CTHT_0046600 F-box domain-containing protein in Chaetomium thermophilum

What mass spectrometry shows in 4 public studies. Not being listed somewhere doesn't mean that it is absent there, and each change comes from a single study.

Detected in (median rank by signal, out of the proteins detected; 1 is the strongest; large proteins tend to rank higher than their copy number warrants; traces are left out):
* cultured cells: rank 2100 of 5000 (1 study)
* mycelium: rank 1900 of 3700 (1 study)

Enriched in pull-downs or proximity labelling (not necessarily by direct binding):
* IgG-Sepharose TAP pull-outs from mycelium of Chaetomium thermophilum | Naa15 pull-down vs untagged wild-type control | 11× (n=3)
* anti-FLAG pull-downs from Chaetomium thermophilum membranes | SND3-TwinStrep/CCDC47-FLAG pull-down vs wild-type control pull-down | 2.4× (n=4)
* ribosome-pellet fraction of anti-FLAG pull-downs from Chaetomium thermophilum membranes | SND3-TwinStrep/CCDC47-FLAG pull-down vs wild-type control pull-down, both in the ribosome-pellet fraction | 2.5× (n=4)